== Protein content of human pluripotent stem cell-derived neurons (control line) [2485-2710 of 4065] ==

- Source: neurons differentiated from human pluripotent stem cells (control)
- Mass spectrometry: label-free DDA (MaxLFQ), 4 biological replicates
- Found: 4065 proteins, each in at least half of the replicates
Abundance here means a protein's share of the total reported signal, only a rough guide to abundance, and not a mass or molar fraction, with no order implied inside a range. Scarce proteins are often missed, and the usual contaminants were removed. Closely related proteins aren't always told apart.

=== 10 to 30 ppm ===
ABHD16A (Phosphatidylserine lipase ABHD16A) [O95870]; ABI1 (Abl interactor 1) [Q8IZP0]; ACSL4 (Long-chain-fatty-acid--CoA ligase 4) [O60488]; ACSS2 (Acetyl-coenzyme A synthetase, cytoplasmic) [Q9NR19]; ADAM10 (Disintegrin and metalloproteinase domain-containing protein 10) [O14672]; ADRM1 (Proteasomal ubiquitin receptor ADRM1) [Q16186]; AGL (Glycogen debranching enzyme) [P35573]; AHDC1 (Transcription factor Gibbin) [Q5TGY3]; ALDH16A1 (Aldehyde dehydrogenase family 16 member A1) [Q8IZ83]; ANKMY2 (Ankyrin repeat and MYND domain-containing protein 2) [Q8IV38]; AP3S1 (AP-3 complex subunit sigma-1) [Q92572]; ARHGEF12 (Rho guanine nucleotide exchange factor 12) [Q9NZN5]; ARMC1 (Armadillo repeat-containing protein 1) [Q9NVT9]; ARRB2 (Beta-arrestin-2) [P32121]; ASCC3 (Activating signal cointegrator 1 complex subunit 3) [Q8N3C0].
ATP6AP2 (Renin receptor) [O75787]; ATP6V1G1 (V-type proton ATPase subunit G 1) [O75348]; ATXN2 (Ataxin-2) [Q99700]; B3GAT3 (Galactosylgalactosylxylosylprotein 3-beta-glucuronosyltransferase 3) [O94766]; BRCC3 (Lys-63-specific deubiquitinase BRCC36) [P46736]; BRIX1 (Ribosome biogenesis protein BRX1 homolog) [Q8TDN6]; BSDC1 (BSD domain-containing protein 1) [Q9NW68]; C12orf57 (Protein C10) [Q99622]; CBLB (E3 ubiquitin-protein ligase CBL-B) [Q13191]; CBX8 (Chromobox protein homolog 8) [Q9HC52]; CELSR2 (Cadherin EGF LAG seven-pass G-type receptor 2) [Q9HCU4]; CEND1 (Cell cycle exit and neuronal differentiation protein 1) [Q8N111]; CEP97 (Centrosomal protein of 97 kDa) [Q8IW35]; CFL2 (Cofilin-2) [Q9Y281]; CHD3 (Chromodomain-helicase-DNA-binding protein 3) [Q12873].
CHMP1A (Charged multivesicular body protein 1a) [Q9HD42]; CIAO1 (Probable cytosolic iron-sulfur protein assembly protein CIAO1) [O76071]; CLPB (Mitochondrial disaggregase) [Q9H078]; CNTNAP2 (Contactin-associated protein-like 2) [Q9UHC6]; COA3 (Cytochrome c oxidase assembly factor 3 homolog, mitochondrial) [Q9Y2R0]; COX6B1 (Cytochrome c oxidase subunit 6B1) [P14854]; CPSF3 (Cleavage and polyadenylation specificity factor subunit 3) [Q9UKF6]; CPVL (Probable serine carboxypeptidase CPVL) [Q9H3G5]; CWC15 (Spliceosome-associated protein CWC15 homolog) [Q9P013]; DAD1 (Dolichyl-diphosphooligosaccharide--protein glycosyltransferase subunit DAD1) [P61803]; DDI2 (Protein DDI1 homolog 2) [Q5TDH0]; DIP2C (Disco-interacting protein 2 homolog C) [Q9Y2E4]; DMAP1 (DNA methyltransferase 1-associated protein 1) [Q9NPF5]; DNAH3 (Dynein axonemal heavy chain 3) [Q8TD57]; DNAJC10 (DnaJ homolog subfamily C member 10) [Q8IXB1].
DNM3 (Dynamin-3) [Q9UQ16]; DSP (Desmoplakin) [P15924]; DYRK1A (Dual specificity tyrosine-phosphorylation-regulated kinase 1A) [Q13627]; EFHD2 (EF-hand domain-containing protein D2) [Q96C19]; EHMT2 (Histone-lysine N-methyltransferase EHMT2) [Q96KQ7]; EIF2B4 (Translation initiation factor eIF2B subunit delta) [Q9UI10]; ELP1 (Elongator complex protein 1) [O95163]; EMC8 (ER membrane protein complex subunit 8) [O43402]; EXOSC6 (Exosome complex component MTR3) [Q5RKV6]; FAM107B (Protein FAM107B) [Q9H098]; FIP1L1 (Pre-mRNA 3'-end-processing factor FIP1) [Q6UN15]; FRG1 (Protein FRG1) [Q14331]; FTSJ3 (pre-rRNA 2'-O-ribose RNA methyltransferase FTSJ3) [Q8IY81]; GATAD2A (Transcriptional repressor p66-alpha) [Q86YP4]; GCDH (Glutaryl-CoA dehydrogenase, mitochondrial) [Q92947].
GFM1 (Elongation factor G, mitochondrial) [Q96RP9]; GGPS1 (Geranylgeranyl pyrophosphate synthase) [O95749]; GIGYF2 (GRB10-interacting GYF protein 2) [Q6Y7W6]; GIPC1 (PDZ domain-containing protein GIPC1) [O14908]; GNE (Bifunctional UDP-N-acetylglucosamine 2-epimerase/N-acetylmannosamine kinase) [Q9Y223]; GNG12 (Guanine nucleotide-binding protein G(I)/G(S)/G(O) subunit gamma-12) [Q9UBI6]; GNG4 (Guanine nucleotide-binding protein G(I)/G(S)/G(O) subunit gamma-4) [P50150]; GOLM1 (Golgi membrane protein 1) [Q8NBJ4]; GSTO1 (Glutathione S-transferase omega-1) [P78417]; H0YC42 (Tumor protein D52); HEBP1 (Heme-binding protein 1) [Q9NRV9]; HEBP2 (Heme-binding protein 2) [Q9Y5Z4]; HRAS (GTPase HRas) [P01112]; HTRA1 (Serine protease HTRA1) [Q92743]; IDE (Insulin-degrading enzyme) [P14735].
IDH3B (Isocitrate dehydrogenase [NAD] subunit beta, mitochondrial) [O43837]; ILK (Scaffold protein ILK) [Q13418]; INTS3 (Integrator complex subunit 3) [Q68E01]; IPO11 (Importin-11) [Q9UI26]; IRF2BP1 (Interferon regulatory factor 2-binding protein 1) [Q8IU81]; IRF2BP2 (Interferon regulatory factor 2-binding protein 2) [Q7Z5L9]; IWS1 (Protein IWS1 homolog) [Q96ST2]; KBTBD11 (Kelch repeat and BTB domain-containing protein 11) [O94819]; KHDRBS2 (KH domain-containing, RNA-binding, signal transduction-associated protein 2) [Q5VWX1]; KHDRBS3 (KH domain-containing, RNA-binding, signal transduction-associated protein 3) [O75525]; LARP7 (La-related protein 7) [Q4G0J3]; LARS2 (Leucine--tRNA ligase, mitochondrial) [Q15031]; LEO1 (RNA polymerase-associated protein LEO1) [Q8WVC0]; LMAN2L (VIP36-like protein) [Q9H0V9]; LSM7 (U6 snRNA-associated Sm-like protein LSm7) [Q9UK45].
MACROD1 (ADP-ribose glycohydrolase MACROD1) [Q9BQ69]; MAD1L1 (Mitotic spindle assembly checkpoint protein MAD1) [Q9Y6D9]; MAPK8 (Mitogen-activated protein kinase 8) [P45983]; MAPK8IP3 (C-Jun-amino-terminal kinase-interacting protein 3) [Q9UPT6]; MBOAT7 (Membrane-bound acylglycerophosphatidylinositol O-acyltransferase MBOAT7) [Q96N66]; MCCC2 (Methylcrotonoyl-CoA carboxylase beta chain, mitochondrial) [Q9HCC0]; MEIS1 (Homeobox protein Meis1) [O00470]; MMAB (Corrinoid adenosyltransferase MMAB) [Q96EY8]; MORF4L1 (Mortality factor 4-like protein 1) [Q9UBU8]; MPZL1 (Myelin protein zero-like protein 1) [O95297]; MRPL47 (Large ribosomal subunit protein uL29m) [Q9HD33]; MRPS34 (Small ribosomal subunit protein mS34) [P82930]; MRPS35 (Small ribosomal subunit protein mS35) [P82673]; MRPS6 (Small ribosomal subunit protein bS6m) [P82932]; MRPS7 (Small ribosomal subunit protein uS7m) [Q9Y2R9].
MT-ATP8 (ATP synthase F(0) complex subunit 8) [P03928]; MTOR (Serine/threonine-protein kinase mTOR) [P42345]; MTTP (Microsomal triglyceride transfer protein large subunit) [P55157]; MTX1 (Metaxin-1) [Q13505]; NDUFA2 (NADH dehydrogenase [ubiquinone] 1 alpha subcomplex subunit 2) [O43678]; NDUFB5 (NADH dehydrogenase [ubiquinone] 1 beta subcomplex subunit 5, mitochondrial) [O43674]; NDUFC2 (NADH dehydrogenase [ubiquinone] 1 subunit C2) [O95298]; NDUFV2 (NADH dehydrogenase [ubiquinone] flavoprotein 2, mitochondrial) [P19404]; NECTIN1 (Nectin-1) [Q15223]; NECTIN2 (Nectin-2) [Q92692]; NENF (Neudesin) [Q9UMX5]; NFU1 (NFU1 iron-sulfur cluster scaffold homolog, mitochondrial) [Q9UMS0]; NHERF1 (Na(+)/H(+) exchange regulatory cofactor NHE-RF1) [O14745]; NTPCR (Cancer-related nucleoside-triphosphatase) [Q9BSD7]; NUBP1 (Cytosolic Fe-S cluster assembly factor NUBP1) [P53384].
NUDCD3 (NudC domain-containing protein 3) [Q8IVD9]; NUFIP2 (FMR1-interacting protein NUFIP2) [Q7Z417]; NUP188 (Nucleoporin NUP188) [Q5SRE5]; NUP37 (Nucleoporin Nup37) [Q8NFH4]; NUP88 (Nuclear pore complex protein Nup88) [Q99567]; PALLD (Palladin) [Q8WX93]; PEX14 (Peroxisomal membrane protein PEX14) [O75381]; PFDN4 (Prefoldin subunit 4) [Q9NQP4]; PGP (Glycerol-3-phosphate phosphatase) [A6NDG6]; PIGK (GPI-anchor transamidase) [Q92643]; PIGS (GPI-anchor transamidase component PIGS) [Q96S52]; POGLUT1 (Protein O-glucosyltransferase 1) [Q8NBL1]; POMK (Protein O-mannose kinase) [Q9H5K3]; PORCN (Protein-serine O-palmitoleoyltransferase porcupine) [Q9H237]; PPP1R2/PPP1R2B (Protein phosphatase inhibitor 2) [P41236].
PPP2R5C (Serine/threonine-protein phosphatase 2A 56 kDa regulatory subunit gamma isoform) [Q13362]; PRKAB1 (5'-AMP-activated protein kinase subunit beta-1) [Q9Y478]; PRPSAP1 (Phosphoribosyl pyrophosphate synthase-associated protein 1) [Q14558]; PRUNE1 (Exopolyphosphatase PRUNE1) [Q86TP1]; PTP4A2/PTP4A1 (Protein tyrosine phosphatase type IVA 2) [Q12974]; QTRT2 (Queuine tRNA-ribosyltransferase accessory subunit 2) [Q9H974]; RAB3B (Ras-related protein Rab-3B) [P20337]; RAB6B (Ras-related protein Rab-6B) [Q9NRW1]; RAB9A (Ras-related protein Rab-9A) [P51151]; RAC3 (Ras-related C3 botulinum toxin substrate 3) [P60763]; RAD50 (DNA repair protein RAD50) [Q92878]; RAF1 (RAF proto-oncogene serine/threonine-protein kinase) [P04049]; RAVER1 (Ribonucleoprotein PTB-binding 1) [Q8IY67]; RBBP6 (E3 ubiquitin-protein ligase RBBP6) [Q7Z6E9]; RBM22 (Pre-mRNA-splicing factor RBM22) [Q9NW64].
RBM42 (RNA-binding protein 42) [Q9BTD8]; RMDN3 (Regulator of microtubule dynamics protein 3) [Q96TC7]; RPL35A (Large ribosomal subunit protein eL33) [P18077]; RPS15A (Small ribosomal subunit protein uS8) [P62244]; RRAGC/RRAGD (Ras-related GTP-binding protein C) [Q9HB90]; RUFY1 (RUN and FYVE domain-containing protein 1) [Q96T51]; SEC62 (Translocation protein SEC62) [Q99442]; SEH1L (Nucleoporin SEH1) [Q96EE3]; SEPTIN8 (Septin-8) [Q92599]; SGTB (Small glutamine-rich tetratricopeptide repeat-containing protein beta) [Q96EQ0]; SHTN1 (Shootin-1) [A0MZ66]; SKIC2 (Superkiller complex protein 2) [Q15477]; SLC12A2 (Solute carrier family 12 member 2) [P55011]; SLC1A4 (Neutral amino acid transporter A) [P43007]; SLC39A6 (Zinc transporter ZIP6) [Q13433].
SLC4A7 (Sodium bicarbonate cotransporter 3) [Q9Y6M7]; SMNDC1 (Survival of motor neuron-related-splicing factor 30) [O75940]; SMPD3 (Sphingomyelin phosphodiesterase 3) [Q9NY59]; SMPD4 (Sphingomyelin phosphodiesterase 4) [Q9NXE4]; SMYD5 (Protein-lysine N-trimethyltransferase SMYD5) [Q6GMV2]; SNRPF (Small nuclear ribonucleoprotein F) [P62306]; SNX17 (Sorting nexin-17) [Q15036]; SNX4 (Sorting nexin-4) [O95219]; SPAG7 (Sperm-associated antigen 7) [O75391]; SPARC (SPARC) [P09486]; SPART (Spartin) [Q8N0X7]; SRPRA (Signal recognition particle receptor subunit alpha) [P08240]; SRPRB (Signal recognition particle receptor subunit beta) [Q9Y5M8]; SSBP3 (Single-stranded DNA-binding protein 3) [Q9BWW4]; STK26 (Serine/threonine-protein kinase 26) [Q9P289].
STX5 (Syntaxin-5) [Q13190]; SUN1 (SUN domain-containing protein 1) [O94901]; SYAP1 (Synapse-associated protein 1) [Q96A49]; SYNJ1 (Synaptojanin-1) [O43426]; TACO1 (Translational activator of cytochrome c oxidase 1) [Q9BSH4]; TAOK1 (Serine/threonine-protein kinase TAO1) [Q7L7X3]; TBC1D13 (TBC1 domain family member 13) [Q9NVG8]; TBCC (Tubulin-specific chaperone C) [Q15814]; TBRG4 (FAST kinase domain-containing protein 4) [Q969Z0]; TFIP11 (Tuftelin-interacting protein 11) [Q9UBB9]; THOC3 (THO complex subunit 3) [Q96J01]; THOC6 (THO complex subunit 6) [Q86W42]; TMEM132A (Transmembrane protein 132A) [Q24JP5]; TMEM163 (Transmembrane protein 163) [Q8TC26]; TMEM41A (Transmembrane protein 41A) [Q96HV5].
TMX2 (Thioredoxin-related transmembrane protein 2) [Q9Y320]; TOR1AIP2 (Torsin-1A-interacting protein 2) [Q8NFQ8]; TRAPPC3 (Trafficking protein particle complex subunit 3) [O43617]; TSC2 (Tuberin) [P49815]; UBFD1 (Ubiquitin domain-containing protein UBFD1) [O14562]; UBR7 (Putative E3 ubiquitin-protein ligase UBR7) [Q8N806]; UHRF1 (E3 ubiquitin-protein ligase UHRF1) [Q96T88]; UQCRB (Cytochrome b-c1 complex subunit 7) [P14927]; USP22/USP27X (Ubiquitin carboxyl-terminal hydrolase 22) [Q9UPT9]; VEZF1 (Vascular endothelial zinc finger 1) [Q14119]; VEZT (Vezatin) [Q9HBM0]; VKORC1L1 (Vitamin K epoxide reductase complex subunit 1-like protein 1) [Q8N0U8]; VMA21 (Vacuolar ATPase assembly integral membrane protein VMA21) [Q3ZAQ7]; VPS18 (Vacuolar protein sorting-associated protein 18 homolog) [Q9P253]; VPS25 (Vacuolar protein-sorting-associated protein 25) [Q9BRG1].
VPS33B (Vacuolar protein sorting-associated protein 33B) [Q9H267]; WASHC5 (WASH complex subunit 5) [Q12768]; WDR48 (WD repeat-containing protein 48) [Q8TAF3]; WLS (Protein wntless homolog) [Q5T9L3]; WNT3 (Proto-oncogene Wnt-3) [P56703]; XPOT (Exportin-T) [O43592]; YES1 (Tyrosine-protein kinase Yes) [P07947]; ZC3H13 (Zinc finger CCCH domain-containing protein 13) [Q5T200]; ZC3H15 (Zinc finger CCCH domain-containing protein 15) [Q8WU90]; ZC3H18 (Zinc finger CCCH domain-containing protein 18) [Q86VM9]; ZKSCAN1 (Zinc finger protein with KRAB and SCAN domains 1) [P17029]; ZMPSTE24 (CAAX prenyl protease 1 homolog) [O75844]; ZMYND8 (MYND-type zinc finger-containing chromatin reader ZMYND8) [Q9ULU4]; ZNF185 (Zinc finger protein 185) [O15231]; ZNF22 (Zinc finger protein 22) [P17026].
ZNF579 (Zinc finger protein 579) [Q8NAF0].